**Cystathionine gamma-synthase 1, chloroplastic (CGS1) in Arabidopsis thaliana**

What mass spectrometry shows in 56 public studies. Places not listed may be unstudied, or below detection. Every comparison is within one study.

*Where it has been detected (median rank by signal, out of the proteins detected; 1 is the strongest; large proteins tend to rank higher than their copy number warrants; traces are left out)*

- leaf epidermis; no. 410 of 3700 (1 study)
- leaf epidermis (Arabidopsis thaliana with Fusarium graminearum); no. 470 of 3600 (1 study)
- cultured cells; no. 770 of 3500 (3 studies, 660 to 2200)
- shoot; no. 920 of 4400 (5 studies, 680 to 1300)
- root; no. 1200 of 5700 (6 studies, 860 to 2100)
- seedling; no. 1000 of 4300 (17 studies, middle half 720 to 1300)
- seedling (Arabidopsis thaliana with Actinacidiphila bryophytorum); no. 780 of 2400 (1 study)
- seedling (Arabidopsis thaliana with Actinacidiphila cocklensis); no. 820 of 2400 (1 study)
- whole plant; no. 1300 of 4600 (5 studies, 530 to 3700)
- cell suspension culture; no. 1500 of 4800 (1 study)
- rosette; no. 1100 of 2500 (5 studies, 460 to 1400)
- leaf; no. 1200 of 2800 (11 studies, middle half 900 to 1400)
- seed; no. 5200 of 7800 (1 study)

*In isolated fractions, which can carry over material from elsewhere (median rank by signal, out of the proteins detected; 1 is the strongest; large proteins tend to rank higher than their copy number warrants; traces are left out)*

- hypocotyl, cytosol; no. 420 of 2900 (1 study)
- leaf, ammonium sulfate fraction; no. 310 of 1300 (1 study)
- leaf, cell wall; no. 560 of 2300 (1 study)
- cotyledon, soluble fraction; no. 520 of 1800 (1 study)
- cell suspension culture, soluble fraction; no. 1300 of 6000 (1 study)

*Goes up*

- roots of 11-day-old Arabidopsis thaliana seedlings; 10 mM KNO3 vs 1 mM KNO3, in Col-0 wild type: 1.8-fold (n=4)
- roots of 11-day-old Arabidopsis thaliana seedlings; 10 mM KNO3 vs 1 mM KNO3, in nlp7 mutant: 1.9-fold (n=4)
- roots of 11-day-old Arabidopsis thaliana seedlings; 10 mM KNO3 vs 1 mM KNO3, in anac mutant: 1.7-fold (n=3)
- seeds of Arabidopsis thaliana accession Col-0; imbibed (48 h) vs after-ripened seeds, monosomal fraction: 4.9-fold (n=3)
- seedlings of Arabidopsis thaliana Col-0; clpc1 mutant vs wild type: 1.7-fold (n=3)
- seedlings of Arabidopsis thaliana Col-0; gun1-101 clpc1 double mutant (20 days) vs wild type (11 days): 1.7-fold (n=3)

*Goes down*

- rosette leaves of hydroponically grown Arabidopsis thaliana Col-0 plants; iron deficiency vs control: 1.7-fold (n=4)
- leaves of 28-day-old Arabidopsis thaliana plants; pNHP2 line vs wild type: 1.6-fold (n=3)
- seeds of Arabidopsis thaliana accession Cvi-0 vs seeds of Arabidopsis thaliana accession Col-0; Cvi-0 vs Col-0, imbibed seeds, monosomal fraction: 3-fold (n=3)
- Arabidopsis thaliana Col-0 plants; carbon starvation vs control with carbon: 2.3-fold (n=4)
- Arabidopsis thaliana plants; carbon starvation vs control with carbon, in atg5 knockout: 2.7-fold (n=4)
- Arabidopsis thaliana plants; nitrogen starvation vs control with nitrogen, in atg5 knockout: 1.9-fold (n=4)
- Arabidopsis thaliana plants; carbon starvation vs control with carbon, in atg7 knockout: 2.5-fold (n=4); this study has 3 more such comparisons

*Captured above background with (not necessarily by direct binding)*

- streptavidin pull-downs of biotinylated proteins from Arabidopsis thaliana seedlings; Turbo-FMT pull-down vs Turbo-YFP pull-down: 10-fold (n=2)